**Caenorhabditis elegans Spastin homolog (spas-1)**

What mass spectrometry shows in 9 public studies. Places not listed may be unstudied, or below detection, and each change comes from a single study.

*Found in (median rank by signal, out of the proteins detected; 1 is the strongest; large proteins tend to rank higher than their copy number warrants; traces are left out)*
* gravid adult; no. 820 of 3400 (1 study)
* young adult; no. 2200 of 5400 (1 study)
* whole animal; no. 2900 of 5500 (2 studies, 2600 to 3300)
* whole organism; no. 3000 of 5200 (2 studies, 2800 to 3200)
* L4 larva; no. 3200 of 6000 (1 study)
* whole body; no. 3400 of 5800 (2 studies, 3400 to 3500)

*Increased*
* UV-B (60 mJ/cm2, 6 h) vs mock treatment — whole L1 larvae of Caenorhabditis elegans (wild type N2) — 1.5x (n=5)